## Staphylococcus aureus uroporphyrinogen-III C-methyltransferase (SAUSA300_2344)

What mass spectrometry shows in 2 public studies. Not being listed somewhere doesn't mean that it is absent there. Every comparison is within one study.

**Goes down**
- 6 µM L15 (5 h) vs DMSO, in Staphylococcus aureus USA300 Lac (JE2) cells: 4.4-fold (n=4)
- 6 h vs 3 h of growth, in cells of Staphylococcus aureus USA300 LAC grown in TSB: 3.1-fold (n=4)
- 16 h vs 3 h of growth, in cells of Staphylococcus aureus USA300 LAC grown in TSB: 11-fold (n=4)